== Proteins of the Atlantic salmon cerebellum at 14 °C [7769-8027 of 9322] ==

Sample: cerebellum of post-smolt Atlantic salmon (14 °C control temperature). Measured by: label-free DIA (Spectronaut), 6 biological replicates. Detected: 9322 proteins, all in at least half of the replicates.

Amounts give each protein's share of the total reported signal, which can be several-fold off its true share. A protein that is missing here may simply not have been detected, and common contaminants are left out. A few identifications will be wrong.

Rank	Gene	Accession	Protein	Abundance (ppm)
7769	LOC106565131	A0A1S3LA67	SUZ domain-containing protein 1	5.4
7770	LOC106575246	A0A1S3MVH4	Interferon-induced protein 44-like	5.4
7771	LOC106594589	A0A1S3QN34	Metallophosphoesterase MPPED2-like	5.4
7772	LOC106573298	A0A1S3MLK2	Synembryn	5.4
7773	CCD16	B5XBY2	Zinc finger protein 830	5.4
7774	LOC106588976	A0A1S3Q2C6	Alpha-catulin-like isoform X1	5.4
7775	LOC106564391	A0A1S3L572	Sulfurtransferase	5.4
7776	LOC106586472	A0A1S3PNN8	Regulating synaptic membrane exocytosis protein 1-like	5.4
7777	LOC106568376	A0A1S3LT33	Rab GTPase-activating protein 1-like isoform X1	5.4
7778	LOC106580530	A0A1S3NP33	non-specific serine/threonine protein kinase	5.4
7779	LOC106567784	A0A1S3LQX8	Oligophrenin-1-like	5.4
7780	LOC106586448	A0A1S3PPL7	Microtubule-associated protein	5.4
7781	LOC106574219	A0A1S3MQA6	receptor protein-tyrosine kinase	5.4
7782	LOC106580339	A0A1S3NNE6	Protein disulfide-isomerase	5.4
7783	LOC106613871	A0A1S3T632	Glypican-1-like	5.4
7784	LOC106565440	A0A1S3LAR5	Plasticin-like	5.4
7785	LOC106581052	A0A1S3NS50	Elongator complex protein 6	5.4
7786	LOC106574807	A0A1S3MUB7	MOB-like protein phocein	5.4
7787	LOC106568684	A0A1S3LV12	Disks large homolog 1-like isoform X1	5.4
7788	LOC106578893	A0A1S3NEP1	Transmembrane protein 94 isoform X1	5.4
7789	rad50	A0A1S3LML8	DNA repair protein RAD50	5.4
7790	LOC106603286	A0A1S3RK81	Galectin	5.4
7791	dennd6a	A0A1S3P8I1	Protein DENND6A	5.4
7792	LOC106565420	A0A1S3LAM0	Adiponectin receptor protein 1-like	5.4
7793	LOC106593185	A0A1S3QJ18	GTPase IMAP family member 4-like	5.4
7794	LOC106604472	A0A1S3RRW8	Sidoreflexin	5.4
7795	LOC106602020	A0A1S3RDU8	Acyl-CoA synthetase family member 2, mitochondrial-like	5.4
7796	LOC106578868	A0A1S3NEL0	Cerebellar degeneration-related protein 2-like	5.4
7797	rnf41	A0A1S3LJ97	E3 ubiquitin-protein ligase NRDP1	5.4
7798	LOC106590173	A0A1S3Q8N0	UBX domain-containing protein 1-B isoform X1	5.4
7799	LOC106612984	A0A1S3T0V4	Sacsin-like isoform X1	5.4
7800	LOC106567079	A0A1S3LKC2	Arf-GAP with GTPase, ANK repeat and PH domain-containing protein 1-like isoform X1	5.4
7801	LOC106574022	A0A1S3MP98	Alpha-N-acetylgalactosaminide alpha-2,6-sialyltransferase 5-like	5.4
7802	LOC106566909	A0A1S3LKC3	Complement receptor type 2-like isoform X1	5.4
7803	LOC106581494	A0A1S3NUG6	Signal recognition particle receptor subunit beta	5.4
7804	F136A	B5XEE9	Protein FAM136A	5.4
7805	LOC106608832	A0A1S3SDQ7	Tetratricopeptide repeat protein 5-like isoform X1	5.4
7806	eif4e1a	B5DG04	Eukaryotic translation initiation factor 4E-1A	5.4
7807	LOC106588587	A0A1S3PZV4	ADNP homeobox protein 2-like	5.4
7808	LOC106613316	A0A1S3T2R1	DNA-binding protein SATB	5.4
7809	LOC106569213	A0A1S3LYR4	HECT-type E3 ubiquitin transferase	5.4
7810	LOC106577050	A0A1S3N4G8	Wings apart-like protein homolog isoform X1	5.4
7811	atl1	A0A1S3RD64	Atlastin-1	5.4
7812	LOC106604296	A0A1S3RPL6	Cytoplasmic polyadenylation element-binding protein 4-like isoform X1	5.4
7813	LOC106560911	A0A1S3KN99	Ubiquinone biosynthesis protein	5.3
7814	LOC106568118	A0A1S3LRL7	Protocadherin gamma-B7-like	5.3
7815	LOC106561219	A0A1S3KNW1	Calumenin-B-like	5.3
7816	LOC106565735	A0A1S3LCT3	Eukaryotic translation initiation factor 4E type 3 isoform X1	5.3
7817	wwp1	A0A1S3NBX7	E3 ubiquitin-protein ligase	5.3
7818	LOC106577597	A0A1S3N6Z3	tRNA methyltransferase 10 homolog A	5.3
7819	LOC106603287	A0A1S3RIX3	Galectin	5.3
7820	ireb2	A0A1S3KLM5	Iron-responsive element-binding protein 2	5.3
7821	LOC106602197	A0A1S3RDH2	Calcium uptake protein 3, mitochondrial-like	5.3
7822	LOC106593730	A0A1S3QKK3	Ryanodine receptor 2-like	5.3
7823	LOC106570794	A0A1S3M6X1	RNA-binding protein 47	5.3
7824	LOC106567734	A0A1S3LPW9	Junctional adhesion molecule C-like	5.3
7825	CAN1	C0HAB5	Calpain-1 catalytic subunit	5.3
7826	LOC106561448	A0A1S3KQC8	Engulfment and cell motility protein 3-like isoform X1	5.3
7827	LOC106611958	A0A1S3SUZ2	Mucin-2-like	5.3
7828	LOC106568825	A0A1S3LVJ1	Disco-interacting protein 2 homolog C-like	5.3
7829	LOC106586426	A0A1S3PN82	CLIP-associating protein 1-like isoform X1	5.3
7830	LOC106611696	A0A1S3STI2	FERM and PDZ domain-containing protein 1-like isoform X1	5.3
7831	LOC106602561	A0A1S3RG30	Sorbin and SH3 domain-containing protein 2-like	5.3
7832	LOC106586186	A0A1S3PLV6	Anion exchange protein	5.3
7833	HDAC2	B5X2P6	Histone deacetylase	5.3
7834	LOC106588856	A0A1S3Q1G4	Non-syndromic hearing impairment protein 5-like isoform X1	5.3
7835	LOC106581522	A0A1S3NV25	Protein-tyrosine sulfotransferase	5.3
7836	LOC106581057	A0A1S3NS57	Coiled-coil-helix-coiled-coil-helix domain-containing protein 2-like	5.3
7837	ltn1	A0A1S3L3E2	E3 ubiquitin-protein ligase listerin	5.3
7838	adcy9	A0A1S3S181	Adenylate cyclase type 9 isoform X1	5.3
7839	LOC106566202	A0A1S3LF26	Cullin-associated NEDD8-dissociated protein 1-like	5.3
7840	LOC106582227	A0A1S3NYV0	A-kinase anchor protein 17A-like	5.3
7841	amacr	A0A1S3L2L9	Alpha-methylacyl-CoA racemase	5.3
7842	LOC106610626	A0A1S3SMF1	Echinoderm microtubule-associated protein-like 1 isoform X1	5.3
7843	plod1	A0A1S3MFB6	procollagen-lysine 5-dioxygenase	5.3
7844	LOC106611554	A0A1S3SSN4	Follistatin-related protein 5-like isoform X1	5.3
7845	LOC106578494	A0A1S3NBP0	Holocytochrome c-type synthase	5.3
7846	LOC106565872	A0A1S3LDD8	Membrane-associated guanylate kinase, WW and PDZ domain-containing protein 3-like isoform X1	5.3
7847	LOC106607578	A0A1S3S705	Tau-tubulin kinase 2-like isoform X1	5.3
7848	LOC106595184	A0A1S3QPQ2	Trichohyalin-like	5.3
7849	LOC106609438	A0A1S3SHD0	RNA polymerase II-associated protein 3-like isoform X1	5.3
7850	LOC106566125	A0A1S3LES0	Cytochrome c oxidase subunit NDUFA4-like	5.3
7851	LOC106573403	A0A1S3MLC2	SH3 and multiple ankyrin repeat domains protein 3-like isoform X1	5.3
7852	LOC106575580	A0A1S3MWP6	Rho GTPase-activating protein 20-like isoform X1	5.3
7853	LOC100136420	A0A1S3RTI0	Lysozyme g	5.3
7854	LOC106604711	A0A1S3RTG1	Protein YIF1	5.3
7855	LOC106609016	A0A1S3SEP0	Rho guanine nucleotide exchange factor 11-like isoform X1	5.2
7856	spats2	A0A1S3LMD3	Spermatogenesis-associated serine-rich protein 2	5.2
7857	pitpnm3	A0A1S3NSY0	Membrane-associated phosphatidylinositol transfer protein 3	5.2
7858	LOC106569824	A0A1S3M1B8	Receptor-type tyrosine-protein phosphatase F	5.2
7859	LOC106561677	A0A1S3KRW5	Calcium/calmodulin-dependent protein kinase type 1D-like	5.2
7860	LOC106603045	A0A1S3RHA4	Zinc finger and BTB domain-containing protein 20-like	5.2
7861	LOC106568704	A0A1S3LVZ1	Arf-GAP domain and FG repeat-containing protein 1-like isoform X1	5.2
7862	LOC106576154	A0A1S3MZF9	Signal peptide, CUB and EGF-like domain-containing protein 1 isoform X1	5.2
7863	med1	A0A1S3NGF8	Mediator of RNA polymerase II transcription subunit 1	5.2
7864	LOC106608202	A0A1S3SAY2	Brain-enriched guanylate kinase-associated protein-like isoform X1	5.2
7865	DERP6	B5X4Q9	Elongator complex protein 5	5.2
7866	LOC106564604	A0A1S3L6V7	Protein transport protein SEC23	5.2
7867	LOC106603262	A0A1S3RJX7	Protocadherin-1-like isoform X1	5.2
7868	LOC101448046	M4V2E4	Serine protease-like protein	5.2
7869	atg16l1	A0A1S3NJS3	Autophagy-related protein 16-1 isoform X1	5.2
7870	LOC106567004	A0A1S3LL49	Signal transducer and activator of transcription	5.2
7871	LOC106583446	A0A1S3P6B7	Protein bicaudal D homolog 2-like isoform X1	5.2
7872	LOC106605995	A0A1S3RZ65	Nibrin-like isoform X1	5.2
7873	acaca	A0A1S3LRJ6	acetyl-CoA carboxylase	5.2
7874	cssa10h19orf25	A0A1S3T4K2	UPF0449 protein C19orf25 homolog	5.2
7875	LOC106568697	A0A1S3LUS1	Abl interactor 1-like isoform X1	5.2
7876	LOC106604925	A0A1S3RTA8	Receptor expression-enhancing protein	5.2
7877	heatr1	A0A1S3Q3Y1	HEAT repeat-containing protein 1	5.2
7878	lman2l	A0A1S3L110	VIP36-like protein isoform X1	5.2
7879	vprbp	A0A1S3LHG5	Protein VPRBP isoform X1	5.2
7880	dhx36	A0A1S3NUC6	RNA helicase	5.2
7881	LOC100195747	A0A1S3R2J1	Dystrobrevin	5.2
7882	LOC100316613	A0A1S3L820	Interferon promoter stimulating protein 1 isoform X1	5.2
7883	angel2	A0A1S3MAI2	Protein angel homolog 2 isoform X1	5.2
7884	LOC106594776	A0A1S3QPK4	Vacuolar protein sorting-associated protein 8 homolog	5.2
7885	LOC106562216	A0A1S3KUX6	HECT-type E3 ubiquitin transferase	5.2
7886	LOC106600914	A0A1S3R8K8	Manganese-transporting ATPase 13A1-like	5.2
7887	FRI3	B5XEU8	Ferritin	5.2
7888	DHB14	B5X892	17-beta-hydroxysteroid dehydrogenase 14	5.2
7889	MD19B	B9EMM6	Mediator of RNA polymerase II transcription subunit 19	5.2
7890	LOC106570019	A0A1S3M2R7	Zinc finger MYM-type protein 4-like isoform X1	5.2
7891	cpne2	A0A1S3MNT1	Copine-2 isoform X1	5.1
7892	ubxn8	B5X6M2	UBX domain-containing protein 8 isoform X1	5.1
7893	LOC106563479	A0A1S3L173	Steroid hormone receptor ERR1-like	5.1
7894	LOC106567853	A0A1S3LQK3	Myelin proteolipid protein-like isoform X1	5.1
7895	LOC106581920	A0A1S3NX70	Ras-related protein Rab-9A-like	5.1
7896	LOC106612721	A0A1S3SZ77	Biogenesis of lysosome-related organelles complex 1 subunit 3	5.1
7897	LOC106612088	A0A1S3SVN9	EH domain-containing protein 1-like	5.1
7898	LOC106575224	A0A1S3MVD4	aldehyde oxidase	5.1
7899	LOC106565222	A0A1S3L9D8	Serine/threonine-protein phosphatase 2A 55 kDa regulatory subunit B	5.1
7900	LOC106578809	A0A1S3NDZ1	Nucleolar and coiled-body phosphoprotein 1-like isoform X1	5.1
7901	LOC106575567	A0A1S3MWR1	Tensin-like isoform X1	5.1
7902	LOC106599333	A0A1S3R0U4	Protein canopy-1-like	5.1
7903	LOC106582250	A0A1S3NYZ5	CCR4-NOT transcription complex subunit 11	5.1
7904	hace1	A0A1S3NC86	E3 ubiquitin-protein ligase HACE1 isoform X1	5.1
7905	CJ088	B5X2P0	C10orf88 homolog	5.1
7906	DKC1	B5X270	Dyskerin	5.1
7907	ttc27	A0A1S3N4L7	Tetratricopeptide repeat protein 27	5.1
7908	LOC106603169	A0A1S3RI09	Lys-63-specific deubiquitinase	5.1
7909	brinp2	A0A1S3R1U5	BMP/retinoic acid-inducible neural-specific protein 2	5.1
7910	mtif3	A0A1S3RI51	Translation initiation factor IF-3, mitochondrial	5.1
7911	LOC106604567	A0A1S3RSJ1	TBC1 domain family member 9B-like isoform X1	5.1
7912	LOC106582138	A0A1S3NYC1	Synaptotagmin-like protein 5 isoform X1	5.1
7913	LOC106584286	A0A1S3PB88	Enoyl-CoA hydratase domain-containing protein 2, mitochondrial-like isoform X1	5.1
7914	LOC106582637	A0A1S3P1I2	non-specific serine/threonine protein kinase	5.1
7915	pex3	A0A1S3MAH1	Peroxisomal assembly protein PEX3	5.1
7916	LOC106567038	A0A1S3LKA2	Golgin subfamily A member 2-like isoform X1	5.1
7917	LOC106566622	A0A1S3LIC9	Cysteine-rich with EGF-like domain protein 1	5.1
7918	LOC106571401	A0A1S3MA77	E3 ubiquitin-protein ligase TRIM9-like isoform X1	5
7919	habp2	A0A1S3N3C0	Hyaluronan-binding protein 2 isoform X1	5
7920	LOC106596881	A0A1S3QVC0	Calcium-independent phospholipase A2-gamma-like	5
7921	LOC106562110	A0A1S3KU18	Alpha-parvin-like	5
7922	LOC106568091	A0A1S3LSP7	ubiquitinyl hydrolase 1	5
7923	kiaa1324	A0A1S3LKZ8	UPF0577 protein KIAA1324 homolog isoform X1	5
7924	LOC106573776	A0A1S3MN49	DNA helicase	5
7925	LOC106571558	A0A1S3MAZ5	Lysosome-associated membrane glycoprotein 5-like	5
7926	LOC106607018	A0A1S3S3S9	Acyl-coenzyme A thioesterase 6	5
7927	wipf2	A0A1S3R6J9	WAS/WASL-interacting protein family member 2	5
7928	sptbn4	A0A1S3NQ44	Spectrin beta chain, non-erythrocytic 4 isoform X1	5
7929	LOC106607816	A0A1S3S8J7	Clusterin	5
7930	LOC106610723	A0A1S3SMZ7	Disintegrin and metalloproteinase domain-containing protein 17-like isoform X1	5
7931	LOC100500786	A0A1S3NED8	Arginase	5
7932	LOC100380684	A0A1S3T5W9	Unconventional myosin-If	5
7933	DPOD2	B5X3P2	DNA polymerase delta subunit 2	5
7934	LOC106612637	A0A1S3SYQ2	non-specific serine/threonine protein kinase	5
7935	LOC106573927	A0A1S3MP15	Microtubule-associated protein 1B-like	5
7936	LOC106567438	A0A1S3LMU4	Ubiquitin-like domain-containing CTD phosphatase 1	5
7937	LOC106591047	A0A1S3QE58	Kinesin-associated protein 3-like	5
7938	LOC106563257	A0A1S3L0R5	Protein PRRC2B-like isoform X1	5
7939	CO6	C0H9G0	Complement component C6	5
7940	LOC106611780	A0A1S3SU27	ETS-related transcription factor Elf-2-like isoform X1	5
7941	gpam	A0A1S3NG46	Glycerol-3-phosphate acyltransferase 1, mitochondrial	5
7942	LOC106580625	A0A1S3NQ28	ATP-binding cassette sub-family A member 2-like isoform X1	5
7943	LOC106577619	A0A1S3N8B1	Protein transport protein Sec24D-like	5
7944	gucy1b3	A0A1S3RGX8	guanylate cyclase	5
7945	LOC106605404	A0A1S3RW38	Abhydrolase domain-containing protein 16A-like isoform X1	5
7946	LOC106560927	A0A1S3KMM8	Zinc finger protein 319-like isoform X1	5
7947	LOC106601977	A0A1S3RDF2	mannosyl-glycoprotein endo-beta-N-acetylglucosaminidase	5
7948	LOC106606979	A0A1S3S3N8	THO complex subunit 4-like	5
7949	CRLF3	C0H9W8	Cytokine receptor-like factor 3	5
7950	LOC106579544	A0A1S3NI04	Platelet-derived growth factor receptor-like protein	5
7951	LOC106565696	A0A1S3LDC7	Rab11 family-interacting protein 5-like isoform X1	5
7952	LOC106587550	A0A1S3PV02	Switch-associated protein 70-like isoform X1	4.9
7953	LOC106601806	A0A1S3S1R3	MIF4G domain-containing protein B isoform X1	4.9
7954	STX5	B5X0Q8	Syntaxin-5	4.9
7955	LOC106562384	A0A1S3KWN7	adenylate cyclase	4.9
7956	LOC106574066	A0A1S3MQI6	Polypyrimidine tract-binding protein 1-like isoform X1	4.9
7957	HABP4	B9EQ40	Intracellular hyaluronan-binding protein 4	4.9
7958	LOC106567800	A0A1S3LQ08	Teneurin-1-like isoform X1	4.9
7959	LOC106613581	A0A1S3T4E3	Syntaxin-6-like	4.9
7960	LOC106574260	A0A1S3MQJ4	CLIP-associating protein 1-like isoform X1	4.9
7961	LOC106571146	A0A1S3M8C9	Serine/threonine-protein phosphatase 4 regulatory subunit 3 isoform X1	4.9
7962	LOC106612868	A0A1S3T026	Protocadherin-16-like	4.9
7963	ITB2	C0H8X0	Integrin beta	4.9
7964	LOC106613935	A0A1S3T6N2	Kininogen-1-like	4.9
7965	LOC106564669	A0A1S3L5V4	ADP-ribosylation factor-binding protein GGA3-like isoform X1	4.9
7966	LOC106576260	A0A1S3N058	Transcription factor ETV6-like isoform X1	4.9
7967	MST4	B5X318	Serine/threonine-protein kinase 26-like	4.9
7968	LOC106569544	A0A1S3M0L3	SURP and G-patch domain-containing protein 1-like	4.9
7969	LOC106570241	A0A1S3M3K7	Transmembrane protein 222-like isoform X1	4.9
7970	LOC106603413	A0A1S3RL95	Metabotropic glutamate receptor 1-like isoform X1	4.9
7971	LOC106562380	A0A1S3KVI2	HEAT repeat-containing protein 3-like	4.9
7972	LOC106582936	A0A1S3P3C3	Inter-alpha-trypsin inhibitor heavy chain H3-like isoform X1	4.9
7973	GNA13	B5XDZ5	Guanine nucleotide-binding protein alpha-13 subunit	4.9
7974	MED20	B5X8M2	Mediator of RNA polymerase II transcription subunit 20	4.9
7975	LOC106567669	A0A1S3LPA7	Protein-serine/threonine kinase	4.9
7976	cmpk2	A0A1S2WYT7	UMP-CMP kinase 2, mitochondrial	4.9
7977	LOC100380698	A0A1S3L1K7	Cell division cycle protein 23 homolog isoform X1	4.9
7978	LOC106573925	A0A1S3MPW2	Beta-chimaerin-like	4.9
7979	psd2	A0A1S3SVW8	PH and SEC7 domain-containing protein 2 isoform X1	4.9
7980	PNGF	C0H9P8	Peptide-N4-N-acetyl-beta-D- glucosaminylasparagine amidase F precursor	4.9
7981	LOC106562089	A0A1S3KU53	Copine-7-like isoform X1	4.9
7982	sh2b2	A0A1S3NV13	SH2B adapter protein 2	4.9
7983	LOC106613774	A0A1S3T5I4	E3 SUMO-protein ligase PIAS4-like isoform X1	4.9
7984	LOC106604828	A0A1S3RSR6	Protocadherin alpha-4-like	4.9
7985	LOC106568005	A0A1S3LRK4	Nucleolar protein 16	4.9
7986	LOC106587533	A0A1S3PW89	Coatomer subunit beta	4.9
7987	TRM61	B5X418	tRNA (adenine(58)-N(1))-methyltransferase catalytic subunit TRMT61A	4.9
7988	LOC106601583	A0A1S3RAH6	THAP domain-containing protein 1	4.9
7989	LOC106573106	A0A1S3MJ89	Kinesin-like protein KIF21A isoform X4	4.8
7990	LOC106571568	A0A1S3MAP6	Ena/VASP-like protein isoform X1	4.8
7991	rpp30	A0A1S3Q342	Ribonuclease P protein subunit p30 isoform X1	4.8
7992	LOC106569797	A0A1S3NI73	Sodium channel protein	4.8
7993	LOC106583731	A0A1S3P815	Metabotropic glutamate receptor 7-like	4.8
7994	LOC106560226	A0A1S3KIB2	Disabled homolog 1-like isoform X1	4.8
7995	LOC106604536	A0A1S3RQX3	Dihydropteridine reductase-like	4.8
7996	RB22A	B5X6U0	Ras-related protein Rab-22A	4.8
7997	LOC100380712	A0A1S3T0M4	Signal recognition particle receptor subunit alpha	4.8
7998	tamm41	A0A1S3P893	Phosphatidate cytidylyltransferase, mitochondrial	4.8
7999	LOC106565398	A0A1S3LAT1	TBC1 domain family member 20-like	4.8
8000	DAL1B	B5XAX4	Death-associated protein-like 1-B	4.8
8001	KDEL2	B5X4E9	KDEL motif-containing protein 2	4.8
8002	PTMA	B9EPL9	Prothymosin alpha	4.8
8003	LOC106577238	A0A1S3N5Q1	CCR4-NOT transcription complex subunit 3-like isoform X1	4.8
8004	LOC106584012	A0A1S3P9M4	Phosphatidylinositol 3-kinase regulatory subunit gamma isoform X1	4.8
8005	LOC106562562	A0A1S3KWD4	Uncharacterized protein KIAA0895-like	4.8
8006	LOC106577168	A0A1S3N4N4	Solute carrier family 22 member 7-like isoform X1	4.8
8007	LOC106585049	A0A1S3PFV5	Septin-2-like	4.8
8008	LOC106572896	A0A1S3MIB4	AMP deaminase	4.8
8009	LOC106613881	A0A1S3T641	Leucine-rich repeat-containing protein 7-like isoform X1	4.8
8010	LOC106592162	A0A1S3QG40	Tyrosine-protein kinase receptor	4.8
8011	RL7L	B5X4J9	60S ribosomal protein L7-like 1	4.8
8012	LOC106599535	A0A1S3R364	PERQ amino acid-rich with GYF domain-containing protein 2-like isoform X1	4.8
8013	pid1	A0A1S3SYA7	PTB-containing, cubilin and LRP1-interacting protein	4.8
8014	CCD93	B5X7M5	Coiled-coil domain-containing protein 93	4.8
8015	LOC106601511	A0A1S3RA34	Mediator of RNA polymerase II transcription subunit 25	4.8
8016	LOC106608922	A0A1S3SE43	Collagen alpha-5(IV) chain-like isoform X1	4.8
8017	LOC106587400	A0A1S3PU66	Lysozyme G-like	4.8
8018	cisd2b	B5X8S2	CDGSH iron-sulfur domain-containing protein 2B	4.8
8019	LOC106561403	A0A1S3KQ55	Selenoprotein O	4.8
8020	LOC106562236	A0A1S3KUU8	Trichohyalin-like	4.8
8021	dus2	A0A1S3KRU8	tRNA-dihydrouridine(20) synthase	4.8
8022	UTP15	B5X2W0	U3 small nucleolar RNA-associated protein 15 homolog	4.8
8023	LOC106597800	A0A1S3QWE4	Mycophenolic acid acyl-glucuronide esterase, mitochondrial-like	4.8
8024	tbck	A0A1S3SLE0	TBC domain-containing protein kinase-like protein isoform X1	4.8
8025	slmap	A0A1S3P8E7	Sarcolemmal membrane-associated protein isoform X1	4.8
8026	LOC106585119	A0A1S3PFG6	Condensin complex subunit 2	4.7
8027	LOC106586760	A0A1S3PQ61	Lysosome-associated membrane glycoprotein 1-like	4.7